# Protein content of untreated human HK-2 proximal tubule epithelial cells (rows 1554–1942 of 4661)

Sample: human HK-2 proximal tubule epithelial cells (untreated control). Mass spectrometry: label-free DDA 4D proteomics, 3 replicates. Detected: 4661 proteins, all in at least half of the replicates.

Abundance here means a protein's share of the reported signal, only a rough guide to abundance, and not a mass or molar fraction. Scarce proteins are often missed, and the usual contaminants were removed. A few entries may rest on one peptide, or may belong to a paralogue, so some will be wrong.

- RAB5A, Ras-related protein Rab-5A	45 ppm
- BAG6, Large proline-rich protein BAG6	45 ppm
- MCCC1, Methylcrotonoyl-CoA carboxylase subunit alpha, mitochondrial	45 ppm
- GNS, N-acetylglucosamine-6-sulfatase	45 ppm
- HIBADH, 3-hydroxyisobutyrate dehydrogenase, mitochondrial	44 ppm
- RANBP2, E3 SUMO-protein ligase RanBP2	44 ppm
- RPP30, Ribonuclease P protein subunit p30	44 ppm
- PABPC1L2A, Polyadenylate-binding protein 1-like 2	44 ppm, found in 2 of 3
- PLXNB2, Plexin-B2	44 ppm
- SRP72, Signal recognition particle subunit SRP72	44 ppm
- CLPX, ATP-dependent clpX-like chaperone, mitochondrial	44 ppm
- GTPBP4, GTP-binding protein 4	44 ppm
- C3, Complement C3	44 ppm
- TIMP1, Metalloproteinase inhibitor 1	44 ppm
- PTGR1, Prostaglandin reductase 1	44 ppm
- PDP1, [Pyruvate dehydrogenase [acetyl-transferring]]-phosphatase 1, mitochondrial	44 ppm
- ZNF207, BUB3-interacting and GLEBS motif-containing protein ZNF207	44 ppm
- NTPCR, Cancer-related nucleoside-triphosphatase	44 ppm
- DLG1, Disks large homolog 1	44 ppm
- SCAMP2, Secretory carrier-associated membrane protein 2	44 ppm
- CLTCL1, Clathrin heavy chain 2	44 ppm
- CCDC12, Coiled-coil domain-containing protein 12	44 ppm
- SMARCB1, SWI/SNF-related matrix-associated actin-dependent regulator of chromatin subfamily B member 1	44 ppm
- SUN1, SUN domain-containing protein 1	44 ppm
- ZCCHC8, Zinc finger CCHC domain-containing protein 8	44 ppm
- ADSL, Adenylosuccinate lyase	44 ppm
- RRP9, U3 small nucleolar RNA-interacting protein 2	44 ppm
- RPA2, Replication protein A 32 kDa subunit	44 ppm
- RNH1, Ribonuclease inhibitor	44 ppm
- NDUFS8, NADH dehydrogenase [ubiquinone] iron-sulfur protein 8, mitochondrial	44 ppm
- MKI67, Proliferation marker protein Ki-67	43 ppm
- PITRM1, Presequence protease, mitochondrial	43 ppm
- MFF, Mitochondrial fission factor	43 ppm
- POLE3, DNA polymerase epsilon subunit 3	43 ppm
- CWC27, Spliceosome-associated protein CWC27 homolog	43 ppm
- PSMD9, 26S proteasome non-ATPase regulatory subunit 9	43 ppm, found in 2 of 3
- LAMTOR5, Ragulator complex protein LAMTOR5	43 ppm, found in 2 of 3
- RFC4, Replication factor C subunit 4	43 ppm
- VCAN, Versican core protein	43 ppm
- RPS4Y1, Small ribosomal subunit protein eS4, Y isoform 1	43 ppm
- PPP4C, Serine/threonine-protein phosphatase 4 catalytic subunit	43 ppm
- SEPTIN9, Septin-9	43 ppm
- AIDA, Axin interactor, dorsalization-associated protein	43 ppm
- AHCYL1, S-adenosylhomocysteine hydrolase-like protein 1	43 ppm
- ANXA4, Annexin A4	43 ppm
- SUN2, SUN domain-containing protein 2	43 ppm
- DDB1, DNA damage-binding protein 1	43 ppm
- UBE2M, NEDD8-conjugating enzyme Ubc12	43 ppm
- VAC14, Protein VAC14 homolog	43 ppm
- CIAO2B, Cytosolic iron-sulfur assembly component 2B	43 ppm
- FBLN1, Fibulin-1	42 ppm
- RAB3B, Ras-related protein Rab-3B	42 ppm
- SYNGR2, Synaptogyrin-2	42 ppm
- ORMDL1, ORM1-like protein 1	42 ppm
- RPL15, Large ribosomal subunit protein eL15	42 ppm
- PML, Protein PML	42 ppm
- AKAP8L, A-kinase anchor protein 8-like	42 ppm
- KRT7, Keratin, type II cytoskeletal 7	42 ppm
- FMR1, Fragile X messenger ribonucleoprotein 1	42 ppm
- CAT, Catalase	42 ppm
- ATP1A2, Sodium/potassium-transporting ATPase subunit alpha-2	42 ppm
- DNAJC11, DnaJ homolog subfamily C member 11	42 ppm
- SARS2, Serine--tRNA ligase, mitochondrial	42 ppm
- DNAJC10, DnaJ homolog subfamily C member 10	42 ppm
- ALG5, Dolichyl-phosphate beta-glucosyltransferase	42 ppm
- MRPL4, Large ribosomal subunit protein uL4m	42 ppm
- NRM, Nurim	42 ppm
- AP2S1, AP-2 complex subunit sigma	42 ppm
- HMGCL, Hydroxymethylglutaryl-CoA lyase, mitochondrial	42 ppm
- ATP13A1, Endoplasmic reticulum transmembrane helix translocase	42 ppm
- CSDE1, Cold shock domain-containing protein E1	42 ppm
- LARP7, La-related protein 7	41 ppm
- NDUFA9, NADH dehydrogenase [ubiquinone] 1 alpha subcomplex subunit 9, mitochondrial	41 ppm
- NAP1L4, Nucleosome assembly protein 1-like 4	41 ppm
- GALNT14, Polypeptide N-acetylgalactosaminyltransferase 14	41 ppm
- EIF3C, Eukaryotic translation initiation factor 3 subunit C	41 ppm
- LYN, Tyrosine-protein kinase Lyn	41 ppm
- RBM12, RNA-binding protein 12	41 ppm
- MMAB, Corrinoid adenosyltransferase MMAB	41 ppm
- ATP2B1, Plasma membrane calcium-transporting ATPase 1	41 ppm
- FIP1L1, Pre-mRNA 3'-end-processing factor FIP1	41 ppm
- DNAJC7, DnaJ homolog subfamily C member 7	41 ppm
- JAK1, Tyrosine-protein kinase JAK1	41 ppm
- ORMDL2, ORM1-like protein 2	41 ppm
- NDUFA13, NADH dehydrogenase [ubiquinone] 1 alpha subcomplex subunit 13	41 ppm
- ESD, S-formylglutathione hydrolase	41 ppm
- THOC1, THO complex subunit 1	40 ppm
- EMC2, ER membrane protein complex subunit 2	40 ppm
- RRAD, GTP-binding protein RAD	40 ppm
- LAMC2, Laminin subunit gamma-2	40 ppm
- LOXL2, Lysyl oxidase homolog 2	40 ppm
- NMT1, Glycylpeptide N-tetradecanoyltransferase 1	40 ppm
- STX12, Syntaxin-12	40 ppm
- CBFB, Core-binding factor subunit beta	40 ppm
- SDF2, Stromal cell-derived factor 2	40 ppm
- CTBP1, C-terminal-binding protein 1	40 ppm
- STX3, Syntaxin-3	40 ppm
- EIF2B1, Translation initiation factor eIF2B subunit alpha	40 ppm
- SRC, Proto-oncogene tyrosine-protein kinase Src	40 ppm
- SPATS2L, SPATS2-like protein	40 ppm
- AHNAK2, Protein AHNAK2	40 ppm
- FTSJ3, pre-rRNA 2'-O-ribose RNA methyltransferase FTSJ3	40 ppm
- SMC1A, Structural maintenance of chromosomes protein 1A	40 ppm
- CST3, Cystatin-C	39 ppm
- MEAK7, MTOR-associated protein MEAK7	39 ppm
- EPHA2, Ephrin type-A receptor 2	39 ppm
- PEX13, Peroxisomal membrane protein PEX13	39 ppm
- LYRM2, LYR motif-containing protein 2	39 ppm, found in 2 of 3
- TSNAX, Translin-associated protein X	39 ppm
- HSD17B11, Estradiol 17-beta-dehydrogenase 11	39 ppm
- DDX19B, ATP-dependent RNA helicase DDX19B	39 ppm
- NOP2, 28S rRNA (cytosine(4447)-C(5))-methyltransferase	39 ppm
- ATXN2L, Ataxin-2-like protein	39 ppm
- DDX19A, ATP-dependent RNA helicase DDX19A	39 ppm
- PRPF3, U4/U6 small nuclear ribonucleoprotein Prp3	39 ppm
- ADD3, Gamma-adducin	39 ppm
- HEBP1, Heme-binding protein 1	39 ppm
- ADD1, Alpha-adducin	39 ppm
- CMC2, COX assembly mitochondrial protein 2 homolog	39 ppm
- BIN1, Myc box-dependent-interacting protein 1	39 ppm
- PIP4K2A, Phosphatidylinositol 5-phosphate 4-kinase type-2 alpha	39 ppm
- RFC2, Replication factor C subunit 2	39 ppm
- MYBBP1A, Myb-binding protein 1A	39 ppm
- CD99L2, CD99 antigen-like protein 2	39 ppm, found in 2 of 3
- PDZK1IP1, PDZK1-interacting protein 1	39 ppm
- TPX2, Targeting protein for Xklp2	39 ppm
- ETHE1, Persulfide dioxygenase ETHE1, mitochondrial	39 ppm
- SEPTIN10, Septin-10	38 ppm
- PPP1R14D, Protein phosphatase 1 regulatory subunit 14D	38 ppm, found in 2 of 3
- ATXN10, Ataxin-10	38 ppm
- UBE2V1, Ubiquitin-conjugating enzyme E2 variant 1	38 ppm
- FNDC3B, Fibronectin type III domain-containing protein 3B	38 ppm
- SCAMP1, Secretory carrier-associated membrane protein 1	38 ppm
- MRPL14, Large ribosomal subunit protein uL14m	38 ppm
- SUPT5H, Transcription elongation factor SPT5	38 ppm
- TFPI2, Tissue factor pathway inhibitor 2	38 ppm
- HCCS, Holocytochrome c-type synthase	38 ppm
- NOC2L, Nucleolar complex protein 2 homolog	38 ppm
- HEATR1, HEAT repeat-containing protein 1	38 ppm
- NSUN2, RNA cytosine C(5)-methyltransferase NSUN2	38 ppm
- TXNDC17, Thioredoxin domain-containing protein 17	38 ppm
- MLF2, Myeloid leukemia factor 2	38 ppm
- ABCE1, ATP-binding cassette sub-family E member 1	38 ppm
- TAGLN, Transgelin	38 ppm
- NUP205, Nuclear pore complex protein Nup205	38 ppm
- ACADS, Short-chain specific acyl-CoA dehydrogenase, mitochondrial	38 ppm
- SLC16A3, Monocarboxylate transporter 4	38 ppm
- PSMD12, 26S proteasome non-ATPase regulatory subunit 12	38 ppm
- TARS1, Threonine--tRNA ligase 1, cytoplasmic	37 ppm
- PWP1, Periodic tryptophan protein 1 homolog	37 ppm
- PAK1IP1, p21-activated protein kinase-interacting protein 1	37 ppm
- DRG1, Developmentally-regulated GTP-binding protein 1	37 ppm
- IGF2R, Cation-independent mannose-6-phosphate receptor	37 ppm
- CHMP4A, Charged multivesicular body protein 4a	37 ppm, found in 2 of 3
- PABPC5, Polyadenylate-binding protein 5	37 ppm
- VPS35, Vacuolar protein sorting-associated protein 35	37 ppm
- LTA4H, Leukotriene A-4 hydrolase	37 ppm
- BCL2L2-PABPN1, BCL2L2-PABPN1 readthrough	37 ppm
- TIMM23, Mitochondrial import inner membrane translocase subunit Tim23	37 ppm
- SRM, Spermidine synthase	37 ppm
- DDX46, Probable ATP-dependent RNA helicase DDX46	37 ppm
- UTRN, Utrophin	37 ppm
- CDC42SE2, CDC42 small effector protein 2	37 ppm, found in 2 of 3
- PCDH7, Protocadherin-7	37 ppm
- EMC8, ER membrane protein complex subunit 8	37 ppm
- AAAS, Aladin	37 ppm
- SCCPDH, Saccharopine dehydrogenase-like oxidoreductase	37 ppm
- RHOT2, Mitochondrial Rho GTPase 2	36 ppm
- POLR2D, DNA-directed RNA polymerase II subunit RPB4	36 ppm
- CSTF3, Cleavage stimulation factor subunit 3	36 ppm
- LAPTM4A, Lysosomal-associated transmembrane protein 4A	36 ppm
- EHD4, EH domain-containing protein 4	36 ppm
- TRMT10C, tRNA methyltransferase 10 homolog C	36 ppm
- CHD4, Chromodomain-helicase-DNA-binding protein 4	36 ppm
- UPF1, Regulator of nonsense transcripts 1	36 ppm
- PSMD8, 26S proteasome non-ATPase regulatory subunit 8	36 ppm
- UHRF1, E3 ubiquitin-protein ligase UHRF1	36 ppm
- RAB34, RAB34, member RAS oncogene family	36 ppm
- CRKL, Crk-like protein	36 ppm
- TIMM8A, Mitochondrial import inner membrane translocase subunit Tim8 A	36 ppm
- GALNT7, N-acetylgalactosaminyltransferase 7	36 ppm
- PALLD, Palladin	36 ppm
- TMED7-TICAM2, TMED7-TICAM2 readthrough	36 ppm
- HSPBP1, Hsp70-binding protein 1	36 ppm
- CPSF7, Cleavage and polyadenylation specificity factor subunit 7	36 ppm
- ECE1, Endothelin-converting enzyme 1	36 ppm
- CCDC134, Coiled-coil domain-containing protein 134	36 ppm
- TWF1, Twinfilin-1	36 ppm
- ME2, NAD-dependent malic enzyme, mitochondrial	36 ppm
- NUP210, Nuclear pore membrane glycoprotein 210	36 ppm
- RPRD1B, Regulation of nuclear pre-mRNA domain-containing protein 1B	36 ppm
- DNAJC8, DnaJ homolog subfamily C member 8	36 ppm
- GLG1, Golgi apparatus protein 1	36 ppm
- RPE, Ribulose-phosphate 3-epimerase	36 ppm
- TXNL1, Thioredoxin-like protein 1	36 ppm
- NOMO1, BOS complex subunit NOMO1	36 ppm
- NDUFB6, NADH dehydrogenase [ubiquinone] 1 beta subcomplex subunit 6	36 ppm
- NSA2, Ribosome biogenesis protein NSA2 homolog	36 ppm
- DECR1, 2,4-dienoyl-CoA reductase [(3E)-enoyl-CoA-producing], mitochondrial	36 ppm
- SLC27A4, Long-chain fatty acid transport protein 4	35 ppm
- HOGA1, 4-hydroxy-2-oxoglutarate aldolase, mitochondrial	35 ppm
- DIABLO, Diablo IAP-binding mitochondrial protein	35 ppm
- EIF5B, Eukaryotic translation initiation factor 5B	35 ppm
- PSMB10, Proteasome subunit beta type-10	35 ppm
- UBAP2L, Ubiquitin-associated protein 2-like	35 ppm
- TPP2, Tripeptidyl-peptidase 2	35 ppm
- NOMO2, BOS complex subunit NOMO2	35 ppm
- CTDSPL2, CTD small phosphatase-like protein 2	35 ppm
- ANP32D, Acidic leucine-rich nuclear phosphoprotein 32 family member D	35 ppm
- VTA1, Vacuolar protein sorting-associated protein VTA1 homolog	35 ppm
- ADAR, Double-stranded RNA-specific adenosine deaminase	35 ppm
- S100A2, Protein S100-A2	35 ppm
- NOL3, Nucleolar protein 3	35 ppm, found in 2 of 3
- HPCAL1, Hippocalcin-like protein 1	35 ppm
- STT3A, Dolichyl-diphosphooligosaccharide--protein glycosyltransferase subunit STT3A	35 ppm
- UFM1, Ubiquitin-fold modifier 1	35 ppm, found in 2 of 3
- CHMP5, Charged multivesicular body protein 5	35 ppm
- NOMO3, BOS complex subunit NOMO3	35 ppm
- CCDC47, PAT complex subunit CCDC47	35 ppm
- COMMD9, COMM domain-containing protein 9	35 ppm
- CAD, Multifunctional protein CAD	35 ppm
- GCN1, Stalled ribosome sensor GCN1	35 ppm
- TMEM205, Transmembrane protein 205	35 ppm
- PARVA, Alpha-parvin	35 ppm
- IK, Protein Red	35 ppm
- MTA2, Metastasis-associated protein MTA2	35 ppm
- CYBC1, Cytochrome b-245 chaperone 1	34 ppm
- LGALS3BP, Galectin-3-binding protein	34 ppm
- IDH1, Isocitrate dehydrogenase [NADP] cytoplasmic	34 ppm
- TNPO1, Transportin-1	34 ppm
- MYL6B, Myosin light chain 6B	34 ppm, found in 2 of 3
- ACSF2, Medium-chain acyl-CoA ligase ACSF2, mitochondrial	34 ppm
- RMDN3, Regulator of microtubule dynamics protein 3	34 ppm
- NUP107, Nuclear pore complex protein Nup107	34 ppm
- ZYX, Zyxin	34 ppm
- PRPF31, U4/U6 small nuclear ribonucleoprotein Prp31	34 ppm
- CYTB, cytochrome b	34 ppm
- EMC4, ER membrane protein complex subunit 4	34 ppm
- BROX, BRO1 domain-containing protein BROX	34 ppm
- RHEB, GTP-binding protein Rheb	34 ppm
- COQ3, Ubiquinone biosynthesis O-methyltransferase, mitochondrial	34 ppm
- CSTF2T, Cleavage stimulation factor subunit 2 tau variant	34 ppm
- DNPH1, 5-hydroxymethyl-dUMP N-hydrolase	34 ppm
- PRKCI, Protein kinase C iota type	34 ppm
- DAP, Death-associated protein 1	34 ppm, found in 2 of 3
- NAT10, RNA cytidine acetyltransferase	34 ppm
- ZCCHC17, Zinc finger CCHC domain-containing protein 17	34 ppm, found in 2 of 3
- STX4, Syntaxin-4	34 ppm
- PELP1, Proline-, glutamic acid- and leucine-rich protein 1	34 ppm
- PRPSAP2, Phosphoribosyl pyrophosphate synthase-associated protein 2	34 ppm
- MRPL13, Large ribosomal subunit protein uL13m	34 ppm
- HCK, Tyrosine-protein kinase HCK	34 ppm, found in 2 of 3
- TJP1, Tight junction protein 1	34 ppm
- MRPL53, Large ribosomal subunit protein mL53	34 ppm
- NDUFC2, NADH dehydrogenase [ubiquinone] 1 subunit C2	34 ppm, found in 2 of 3
- GCLM, Glutamate--cysteine ligase regulatory subunit	33 ppm
- STX5, Syntaxin-5	33 ppm
- ILVBL, 2-hydroxyacyl-CoA lyase 2	33 ppm
- MTHFD1L, Monofunctional C1-tetrahydrofolate synthase, mitochondrial	33 ppm
- CRYAB, Alpha-crystallin B chain	33 ppm, found in 2 of 3
- WDR82, WD repeat-containing protein 82	33 ppm
- PPP3R1, Calcineurin subunit B type 1	33 ppm
- FHL1, Four and a half LIM domains protein 1	33 ppm
- MTREX, Exosome RNA helicase MTR4	33 ppm
- KDM1A, Lysine-specific histone demethylase 1A	33 ppm
- RRP1B, Ribosomal RNA processing protein 1 homolog B	33 ppm
- MRPL58, Large ribosomal subunit protein mL62	33 ppm
- PRRC1, Protein PRRC1	33 ppm
- MYADM, Myeloid-associated differentiation marker	33 ppm, found in 2 of 3
- PPP1R18, Phostensin	33 ppm
- DDRGK1, DDRGK domain-containing protein 1	33 ppm
- FKBP14, Peptidyl-prolyl cis-trans isomerase FKBP14	33 ppm
- CXCL5, C-X-C motif chemokine 5	33 ppm
- MAFF, Transcription factor MafF	33 ppm
- NNT, NAD(P) transhydrogenase, mitochondrial	33 ppm
- ADPGK, ADP-dependent glucokinase	33 ppm
- NUCB2, Nucleobindin-2	33 ppm
- AATF, Protein AATF	33 ppm
- TOR4A, Torsin-4A	33 ppm
- CTBP2, C-terminal-binding protein 2	33 ppm
- BRIX1, Ribosome biogenesis protein BRX1 homolog	33 ppm
- SBDS, Ribosome maturation protein SBDS	33 ppm
- C4orf3, chromosome 4 open reading frame 3	33 ppm, found in 2 of 3
- ASNS, Asparagine synthetase [glutamine-hydrolyzing]	33 ppm
- WDR75, WD repeat-containing protein 75	33 ppm
- SEPHS1, Selenide, water dikinase 1	33 ppm
- WDR45B, WD repeat domain phosphoinositide-interacting protein 3	33 ppm
- MPHOSPH10, U3 small nucleolar ribonucleoprotein protein MPP10	33 ppm
- TCOF1, Treacle protein	33 ppm
- SEH1L, Nucleoporin SEH1	33 ppm
- QSOX2, Sulfhydryl oxidase 2	33 ppm
- TXNRD2, Thioredoxin reductase 2, mitochondrial	33 ppm
- RHOB, Rho-related GTP-binding protein RhoB	32 ppm
- TIMM50, Mitochondrial import inner membrane translocase subunit TIM50	32 ppm
- CDK5RAP3, CDK5 regulatory subunit-associated protein 3	32 ppm
- IDH3G, Isocitrate dehydrogenase [NAD] subunit gamma, mitochondrial	32 ppm
- UTP14A, U3 small nucleolar RNA-associated protein 14 homolog A	32 ppm
- PGM2, Phosphopentomutase	32 ppm
- YIF1B, Protein YIF1B	32 ppm
- CPD, Carboxypeptidase D	32 ppm
- WBP11, WW domain-binding protein 11	32 ppm
- IBA57, Iron-sulfur cluster assembly factor IBA57, mitochondrial	32 ppm
- DPF2, Zinc finger protein ubi-d4	32 ppm
- TIAL1, Nucleolysin TIAR	32 ppm
- PLS1, Plastin-1	32 ppm
- SMNDC1, Survival of motor neuron-related-splicing factor 30	32 ppm
- AP2A1, AP-2 complex subunit alpha-1	32 ppm
- DNTTIP2, Deoxynucleotidyltransferase terminal-interacting protein 2	32 ppm
- RPA1, Replication protein A 70 kDa DNA-binding subunit	32 ppm
- CYP51A1, Lanosterol 14-alpha demethylase	32 ppm
- PAX8, Paired box protein Pax-8	32 ppm
- BCKDHA, 2-oxoisovalerate dehydrogenase subunit alpha, mitochondrial	32 ppm
- NUP160, Nuclear pore complex protein Nup160	32 ppm
- VRK1, Serine/threonine-protein kinase VRK1	32 ppm
- NDUFAF2, NADH dehydrogenase [ubiquinone] 1 alpha subcomplex assembly factor 2	32 ppm
- SPP1, Osteopontin	31 ppm
- CPSF2, Cleavage and polyadenylation specificity factor subunit 2	31 ppm
- GOSR2, Golgi SNAP receptor complex member 2	31 ppm, found in 2 of 3
- NCBP1, Nuclear cap-binding protein subunit 1	31 ppm
- TXLNA, Alpha-taxilin	31 ppm
- MPRIP, Myosin phosphatase Rho-interacting protein	31 ppm
- ZC3H11A, Zinc finger CCCH domain-containing protein 11A	31 ppm
- MRPS9, Small ribosomal subunit protein uS9m	31 ppm
- ELOA, Elongin-A	31 ppm, found in 2 of 3
- BLVRA, Biliverdin reductase A	31 ppm
- TMEM167B, Protein kish-B	31 ppm, found in 2 of 3
- MBNL1, Muscleblind-like protein 1	31 ppm
- TOR1AIP2, torsin 1A interacting protein 2	31 ppm
- GNAS, GNAS complex locus	31 ppm
- MYL12BP2, MYL12B pseudogene 2	31 ppm
- DPP4, Dipeptidyl peptidase 4	31 ppm
- PPIL1, Peptidyl-prolyl cis-trans isomerase-like 1	31 ppm
- CEBPZ, CCAAT/enhancer-binding protein zeta	31 ppm
- MRPL9, Large ribosomal subunit protein bL9m	31 ppm
- COPS6, COP9 signalosome complex subunit 6	31 ppm
- PPFIBP1, Liprin-beta-1	31 ppm
- DENR, Density-regulated protein	31 ppm
- MRPL27, Large ribosomal subunit protein bL27m	31 ppm
- CTSL, Procathepsin L	31 ppm
- ABI1, Abl interactor 1	31 ppm
- UBE2S, Ubiquitin-conjugating enzyme E2 S	31 ppm
- MYH11, Myosin-11	31 ppm
- DHRS7B, Dehydrogenase/reductase SDR family member 7B	31 ppm
- BRI3BP, BRI3-binding protein	31 ppm
- BABAM1, BRISC and BRCA1-A complex member 1	31 ppm
- INF2, Inverted formin-2	30 ppm
- EHD2, EH domain-containing protein 2	30 ppm
- TNC, Tenascin	30 ppm
- ATP6V0C, V-type proton ATPase 16 kDa proteolipid subunit c	30 ppm
- MGME1, Mitochondrial genome maintenance exonuclease 1	30 ppm
- SEC62, Translocation protein SEC62	30 ppm
- GMPPB, Mannose-1-phosphate guanylyltransferase catalytic subunit beta	30 ppm
- TACO1, Translational activator of cytochrome c oxidase 1	30 ppm
- NIPSNAP2, Protein NipSnap homolog 2	30 ppm, found in 2 of 3
- RPS19BP1, Active regulator of SIRT1	30 ppm
- WDR43, WD repeat-containing protein 43	30 ppm
- HTRA1, Serine protease HTRA1	30 ppm
- UQCC2, Ubiquinol-cytochrome c reductase complex assembly factor 2	30 ppm
- SCAMP3, Secretory carrier-associated membrane protein 3	30 ppm
- PFDN6, Prefoldin subunit 6	30 ppm
- DNAJA3, DnaJ homolog subfamily A member 3, mitochondrial	30 ppm
- WDR18, WD repeat-containing protein 18	30 ppm
- USP5, Ubiquitin carboxyl-terminal hydrolase 5	30 ppm
- SPIN1, Spindlin-1	30 ppm
- GLB1, Beta-galactosidase	30 ppm
- AHCYL2, Adenosylhomocysteinase 3	30 ppm
- MED18, Mediator of RNA polymerase II transcription subunit 18	30 ppm, found in 2 of 3
- NUFIP2, FMR1-interacting protein NUFIP2	30 ppm
- SNX9, Sorting nexin-9	30 ppm
- SDC2, Syndecan-2	30 ppm
- ZC3H14, Zinc finger CCCH domain-containing protein 14	30 ppm
- MRPS11, Small ribosomal subunit protein uS11m	30 ppm
- CYRIA, CYFIP-related Rac1 interactor A	30 ppm
- ITPA, Inosine triphosphate pyrophosphatase	30 ppm
- ELOC, Elongin-C	29 ppm, found in 2 of 3
- NFU1, NFU1 iron-sulfur cluster scaffold homolog, mitochondrial	29 ppm
- BCCIP, BRCA2 and CDKN1A-interacting protein	29 ppm
- CAVIN3, Caveolae-associated protein 3	29 ppm, found in 2 of 3
- FDXR, NADPH:adrenodoxin oxidoreductase, mitochondrial	29 ppm
- MCCC2, Methylcrotonoyl-CoA carboxylase beta chain, mitochondrial	29 ppm
- NUP88, Nuclear pore complex protein Nup88	29 ppm
- AP2A2, AP-2 complex subunit alpha-2	29 ppm
- AUP1, Lipid droplet-regulating VLDL assembly factor AUP1	29 ppm
- PAFAH1B1, Platelet-activating factor acetylhydrolase IB subunit beta	29 ppm
- NDUFA12, NADH dehydrogenase [ubiquinone] 1 alpha subcomplex subunit 12	29 ppm
- SLC1A4, Neutral amino acid transporter A	29 ppm
- NOL11, Nucleolar protein 11	29 ppm
- PAWR, PRKC apoptosis WT1 regulator protein	29 ppm
- EEA1, Early endosome antigen 1	29 ppm